PRR3 Proline-rich protein 3 in Homo sapiens

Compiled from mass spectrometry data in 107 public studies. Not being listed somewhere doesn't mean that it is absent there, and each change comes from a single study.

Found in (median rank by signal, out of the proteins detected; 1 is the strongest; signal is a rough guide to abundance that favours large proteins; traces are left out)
- MelJuSo cells  #1600 of 6700 (1 study)
- OPM-2 cells  #2900 of 8100 (1 study)
- BE(2)-C cells  #3000 of 7400 (1 study)
- T-REx-293 cells  #3400 of 8900 (1 study)
- U937 cells  #2500 of 4400 (1 study)
- HMC3 cells  #3500 of 8100 (2 studies, 2000 to 5000)
- Flp-In 293 cells  #3400 of 7700 (1 study)
- CD4+ T cells  #3500 of 7700 (1 study)
- LP-1 cells  #3600 of 8100 (1 study)
- PANC-1 cells  #4200 of 8400 (1 study)
- iPSC-derived neurons  #4100 of 8100 (3 studies, 3000 to 4300)
- iPSC-derived dopaminergic neurons  #4300 of 8800 (1 study)
- neural progenitor cells  #4100 of 7500 (2 studies, 3300 to 4900)
- HAP1 cells  #4100 of 7300 (2 studies, 3700 to 4500)
- HEK293 cells  #4100 of 7200 (9 studies, middle half 3400 to 4700)
- DAOY cells  #4100 of 7000 (1 study)
- D283 Med cells  #4800 of 9600 (1 study)
- MIA PaCa-2 cells  #4600 of 8600 (1 study)
- HEK293T cells  #4000 of 6400 (10 studies, middle half 3000 to 4600)
- medulloblastoma  #4400 of 7700 (2 studies, 3500 to 5400)
- LS174T cells  #4000 of 6000 (1 study)
- KBM-7 cells  #4500 of 7500 (1 study)
- Jurkat cells  #4700 of 8100 (4 studies, 1700 to 5000)
- SH-SY5Y cells  #4600 of 8000 (6 studies, 3300 to 6400)
- A2780 cells  #4500 of 7600 (2 studies, 4000 to 5100)
- cancer cell lines  #4500 of 7300 (1 study)
- K562 cells  #4500 of 7400 (4 studies, 2800 to 4800)
- A549 cells (Homo sapiens with Simian adenovirus Y25 with Severe acute respiratory syndrome coronavirus 2)  #4400 of 6400 (1 study)
- NCI-H2030 cells  #4300 of 6200 (1 study)
- THP-1 cells  #4400 of 6400 (1 study)
- HEK293 Flp-In cells  #5100 of 8400 (1 study)
- iPSC-derived neuronal cells  #5000 of 7600 (1 study)
- SEM cells  #5300 of 8100 (1 study)
- MEL202 R625G-DEG cells  #5200 of 7900 (1 study)
- induced pluripotent stem cells  #5000 of 7300 (1 study)
- lymphoma cell lines  #5600 of 9100 (1 study)
- medulloblastoma tumor  #5400 of 8300 (1 study)
- cerebral organoids  #5300 of 7500 (3 studies, 2600 to 5400)
- OCI-Ly1 cells  #5400 of 7900 (1 study)
- iPSC-derived neural cells  #5700 of 8300 (1 study)
- JJN-3 cells  #5900 of 8400 (1 study)
- iPSC-derived cardiomyocytes  #7500 of 11000 (1 study)

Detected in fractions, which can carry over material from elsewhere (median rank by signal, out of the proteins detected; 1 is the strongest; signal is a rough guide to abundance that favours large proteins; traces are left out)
- HEK293F cells, nucleus  #1400 of 5100 (1 study)

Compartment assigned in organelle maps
- nucleus  NCI-H1975 cells, NCI-H2009 cells, NCI-H727 cells, Flp-In 293 cells, HEK293 cells
- high-density nucleosol, including ribosome  HCC827 cells, MCF7 cells, NCI-H322 cells, U251 cells

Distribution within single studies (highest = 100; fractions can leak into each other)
- bone cancer cell lines 100, haematopoietic and lymphoid cancer cell lines 87, autonomic ganglia cancer cell lines 86, prostate cancer cell lines 76, down to kidney cancer cell lines 21
- LCC2 cells 100, BT-549 cells 73, HCC1187 cells 72, HCC1569 cells 52, down to SK-BR-3 cells 42
- MDA-MB-453 cells 100, BT-549 cells 77, MDA-MB-468 cells 70, MDA-MB-231 cells 48, down to HCC2157 cells 27
- fractions of neural stem cells: nucleus 100, whole 81, cytosol 49

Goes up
- 3D culture vs 2D adherent culture, control shGFP cells — human A673 Ewing sarcoma cells — 1.3-fold (n=3)
- EBV infection (2 days) vs uninfected — primary B cells isolated from human peripheral blood and cultured — 1.7-fold (n=3)
- EBV infection (4 days) vs uninfected — primary B cells isolated from human peripheral blood and cultured — 1.7-fold (n=3)
- CB039 (24 h) vs DMSO — human HCT-116 colon cancer cells — 2-fold (n=4)
- E326K GCase overexpression vs empty vector — human Flp-In T-REx HEK293 cells inducibly expressing V5-FLAG-tagged GCase or empty vector — 1.5-fold (n=2)
- ATPAF1, ATPAF2 and FMC1 triple knockout vs wild type — mitoplasts from human HEK293 cells — 2.2-fold (n=2)
- chronic heat stress 39 °C for 1 day vs 37 °C, wild type — human HEK293T cells — 2.1-fold (n=3)
- chronic heat stress 39 °C for 4 days vs 37 °C, wild type — human HEK293T cells — 2-fold (n=3)
- CD44 siRNA knockdown vs control — human Hs578T breast cancer cells — 1.3-fold (n=3)
- day 3 of neuronal differentiation vs undifferentiated iPSCs — human KOLF2.1J iPSCs differentiated into neurons in culture — 25-fold (n=5)
- day 7 of neuronal differentiation vs undifferentiated iPSCs — human KOLF2.1J iPSCs differentiated into neurons in culture — 16-fold (n=5)
- day 10 of neuronal differentiation vs undifferentiated iPSCs — human KOLF2.1J iPSCs differentiated into neurons in culture — 8.3-fold (n=5)
- day 14 of neuronal differentiation vs undifferentiated iPSCs — human KOLF2.1J iPSCs differentiated into neurons in culture — 3.9-fold (n=5); this study has 2 more such comparisons
- day 4 of differentiation vs day 0 iPSCs — human Ff-I01 iPSCs differentiated into hepatocyte-like cells in 2D culture — 4.1-fold (n=2)
- large cell neuroendocrine carcinoma vs adenocarcinoma — early-stage non-small cell lung cancer tumours — 1.3-fold (n=10)
- VZV infection (30 h) vs uninfected — human SK-N-BE2 neuroblastoma cells — 1.5-fold (n=4)
- MPP8 knockout vs non-targeting control — human SK-N-BE2 neuroblastoma cells expressing Cas9 — quantified only in MPP8 knockout (n=3)

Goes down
- cisplatin vs dimethylformamide vehicle — human A549 lung carcinoma cells — 1.7-fold (n=5)
- triciribine (6 h) vs DMSO (6 h) — human ALL-SIL T-cell acute lymphoblastic leukemia cells — 1.3-fold (n=4)
- auxin-induced UPF1 depletion (24 h) vs DMSO — human HCT116 cells with auxin-inducible degron-tagged UPF1 — 1.7-fold (n=4)
- cycloheximide (100 µg/ml, 24 h) vs DMSO — human HEK293 cells — 1.4-fold (n=3)
- CC-885 (1 µM, 24 h) vs DMSO — human HEK293 cells — 1.5-fold (n=3)
- COX6B1 knockout vs wild type — human HEK293 cells — 1.9-fold (n=3)
- ATP5F1B knockout vs wild type — human HEK293 cells — 2-fold (n=3)
- SDHA knockout vs control — human HEK293 cells — 2.1-fold (n=3)
- hypoxia (1% O2, 1 week) vs normoxia (21% O2) — human HEK293 wild-type cells — 1.6-fold (n=3)
- DMAC1 knockout vs wild type — human HEK293T cells — 1.8-fold (n=3)
- NDUFA8 knockout vs wild type — human HEK293T cells — 1.7-fold (n=3)
- NDUFAF4 knockout vs wild type — human HEK293T cells — 1.6-fold (n=3)
- TIMMDC1 knockout vs wild type — human HEK293T cells — 1.5-fold (n=3)
- abasic-modified miR-34a vs negative control siRNA — human HEK293T cells — 1.3-fold (n=5)
- 14 days on 3D PDMS scaffolds vs day 0 — CD34-positive hematopoietic stem cells from mobilized peripheral blood of healthy donors, expanded in vitro — 1.6-fold (n=4)
- narciclasine (24 h) vs DMSO — human HMC3 microglial cells — 2.1-fold (n=3)
- Torin2 (24 h) vs DMSO — human HMC3 microglial cells — 1.8-fold (n=3)
- replicative senescent vs proliferative, both ATP-supplemented — NP-40-soluble fraction of human IMR90 lung fibroblasts — 2.2-fold (n=4)
- replicative senescence vs proliferative, both treated with 8 uM Bortezomib for 4 h — human IMR90 lung fibroblasts — 1.9-fold (n=4)
- H1N1 (MOI 5, 5 days) vs mock infection — human iPSC-derived (KOLF2.1J) neurons differentiated for 21 days — 2-fold (n=3)
- HSV-1 (MOI 0.1, 5 days) vs mock infection — human iPSC-derived (KOLF2.1J) neurons differentiated for 21 days — 2.6-fold (n=3)
- HSV-1 (MOI 1, 5 days) vs mock infection — human iPSC-derived (KOLF2.1J) neurons differentiated for 21 days — 3.8-fold (n=3)
- day 13 of differentiation vs day 0 iPSCs — human Ff-I01 iPSCs differentiated into hepatocyte-like cells in 2D culture — 7.5-fold (n=3)
- day 15 of differentiation vs day 0, wild type — human LUHMES cells differentiated towards neurons in culture — 3.5-fold (n=3)
- A-83-01 vs no inhibitor, both with TGFb — human LX2 hepatic stellate cells — 1.6-fold (n=3)
- WEHI-092 (6 h) vs DMSO — human MDA-MB-231 breast cancer cells — 1.5-fold (n=5)
- 5 uM brequinar (24 h) vs DMSO — human PaTu-8902 pancreatic cancer cells — 1.3-fold (n=3)
- heterozygous USP7 knockout vs wild type, undifferentiated — human SH-SY5Y neuroblastoma cells — 1.9-fold (n=3)
- differentiated vs undifferentiated, wild type — human SH-SY5Y neuroblastoma cells — 2-fold (n=3)
- differentiation for 10 days vs undifferentiated, wild type — human SH-SY5Y neuroblastoma cells — 3.2-fold (n=3)
- DOT1L inhibitor plus EZH2 inhibitor vs DMSO — human SU-DHL-6 diffuse large B cell lymphoma cells — 1.8-fold (n=4)
- lytic reactivation vs latent, both UV-crosslinked — XRNAX interphase extracts from KSHV-infected human TREx-BCBL1-RTA cells — 5.6-fold (n=2)

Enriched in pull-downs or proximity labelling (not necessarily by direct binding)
- SpCas9-Flag pull-down vs negative control pull-down — anti-FLAG pull-downs from human DU145 cells — 2.7-fold (n=3)
- StcE E447D pull-down vs unenriched lysate — StcE E447D mucin pull-downs from human K562 leukemia cell lysate vs human K562 leukemia cell lysate — 9.8-fold (n=3)
- HA-RPB3 pull-down vs untagged control pull-down — anti-HA pull-downs of the chromatin fraction from human U2OS SPT6-AID cells — 2.3-fold (n=3)

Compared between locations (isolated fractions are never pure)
- nuclear fraction vs cytoplasmic fraction — Homo sapiens HEK293F cells — quantified only in nucleus input (n=4)
- nucleus vs cytosol — human neural stem cells — 2-fold higher (n=4)